**Ncln BOS complex subunit NCLN, Rattus norvegicus**

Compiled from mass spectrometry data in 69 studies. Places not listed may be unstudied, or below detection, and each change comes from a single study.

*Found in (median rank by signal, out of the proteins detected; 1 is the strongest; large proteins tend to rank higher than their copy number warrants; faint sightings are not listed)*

kidney tubules — rank 730 of 5900 (1 study)
prostate — rank 760 of 3900 (1 study)
oligodendrocyte precursor cells — rank 730 of 3400 (1 study)
glomerulus — rank 1000 of 6200 (1 study)
Sertoli cells — rank 1000 of 4400 (1 study)
R28 cells — rank 1000 of 4200 (1 study)
spermatids — rank 1000 of 4200 (1 study)
INS-1 cells — rank 1100 of 5000 (1 study)
spermatocytes — rank 1100 of 4300 (1 study)
INS-1 832/13 cells — rank 960 of 3200 (1 study)
INS-1E cells — rank 1400 of 6300 (2 studies, 1200 to 1500)
kidney — rank 1300 of 5100 (5 studies, 1200 to 1400)
submandibular gland — rank 1300 of 4700 (1 study)
RCS cells — rank 1100 of 3400 (1 study)
NR8383 cells — rank 1500 of 6000 (1 study)
skeletal muscle — rank 1100 of 3400 (1 study)
cardiac fibroblasts — rank 1000 of 2800 (1 study)
bone marrow mesenchymal stromal cells — rank 1700 of 7300 (1 study)
lung — rank 1400 of 5100 (3 studies, 1100 to 1800)
cultured neuronal cells — rank 1600 of 6300 (1 study)
liver — rank 1300 of 3500 (10 studies, middle half 1200 to 1600)
spinal cord — rank 1700 of 5500 (4 studies, 1300 to 4000)
biotube graft — rank 920 of 1600 (1 study)
C6 cells — rank 840 of 1300 (1 study)
cardiomyocyte-neuron co-culture — rank 1300 of 2500 (1 study)
right atrium — rank 1900 of 5700 (1 study)
cortical neurons — rank 1800 of 4700 (1 study)
left atrium — rank 1900 of 5600 (1 study)
testis — rank 1400 of 3000 (4 studies, 1300 to 1700)
astrocytes — rank 1600 of 3700 (1 study)
brain — rank 1500 of 3200 (5 studies, 1400 to 3200)
primary hepatocytes — rank 1300 of 2200 (1 study)
spleen — rank 1400 of 2600 (1 study)
left ventricle — rank 2000 of 5400 (1 study)
neurointermediate lobe of pituitary — rank 2400 of 7400 (2 studies, 2100 to 2700)
PC12 cells — rank 1700 of 3600 (1 study)
hippocampus — rank 2300 of 5600 (5 studies, 1300 to 3600)
right ventricle — rank 2300 of 5300 (1 study)
heart — rank 2400 of 5500 (4 studies, 2000 to 2600)
lateral septum — rank 2000 of 3800 (1 study)
heart primordium — rank 2800 of 7200 (1 study)
nucleus accumbens — rank 2500 of 5900 (2 studies, 2500 to 2600)
trigeminal ganglion — rank 2300 of 4800 (1 study)
ovary — rank 1600 of 2300 (1 study)
primitive heart tube — rank 2800 of 7100 (1 study)
frontal cortex — rank 2700 of 5800 (2 studies, 2300 to 3000)
atrial cardiomyocytes — rank 2400 of 4400 (1 study)
heart left ventricle — rank 2200 of 3600 (2 studies)
medial amygdala — rank 2500 of 4500 (1 study)
cardiomyocytes — rank 2500 of 4000 (3 studies, 1200 to 2800)
cerebellum molecular layer — rank 3300 of 5100 (1 study)
cerebellar white matter — rank 3400 of 4900 (1 study)

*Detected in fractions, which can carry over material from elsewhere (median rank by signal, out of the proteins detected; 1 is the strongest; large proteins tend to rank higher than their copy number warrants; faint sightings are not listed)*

INS-1E cells, membranes — rank 510 of 9300 (1 study)
L6 myoblasts, membranes — rank 500 of 6200 (1 study)
INS-1E cells, nucleus — rank 1600 of 9300 (1 study)
frontal cortex, synaptosomes — rank 1900 of 6700 (1 study)

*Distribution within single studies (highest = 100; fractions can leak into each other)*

fractions of INS-1E cells: membranes 100, whole 38, nucleus 33, cytoplasm 2

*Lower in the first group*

angiotumoroids of primary rat breast tumor cells co-cultured with adipose-derived microvascular fragments in low-attachment culture vs spheroids of rat adipose-derived microvascular fragments grown in low-attachment culture | angiotumoroid (tumor cells plus microvascular fragments) vs microvascular fragment spheroid | 1.5x (n=4)
membrane-enriched fraction of rat L6 myoblast cell line differentiated into myotubes | 7-day myotubes vs undifferentiated myoblasts | 1.5x (n=3)

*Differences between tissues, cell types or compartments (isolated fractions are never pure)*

Rattus norvegicus INS-1E cells | cytoplasm vs total lysate | 32x lower (n=3)
Rattus norvegicus INS-1E cells | membrane fraction vs total lysate | 2.1x higher (n=3)
Rattus norvegicus | lung vs kidney | 1.9x lower (n=4)